anthranilate synthase (LOC606722), Zea mays [B4F8P4]

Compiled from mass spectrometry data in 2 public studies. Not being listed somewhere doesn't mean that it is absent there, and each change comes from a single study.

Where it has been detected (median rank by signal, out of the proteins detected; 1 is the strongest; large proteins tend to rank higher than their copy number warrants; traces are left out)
root	#740 of 5200 (1 study)
leaf	#570 of 1500 (1 study)

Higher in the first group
PEG osmotic stress vs control in tolerant line, in leaves of popcorn maize seedlings of the osmotic-tolerant inbred line 1824-2: 1.9-fold (n=3)
PEG osmotic stress vs control in sensitive line, in leaves of popcorn maize seedlings of the osmotic-sensitive inbred line 1877-3: 2.4-fold (n=3)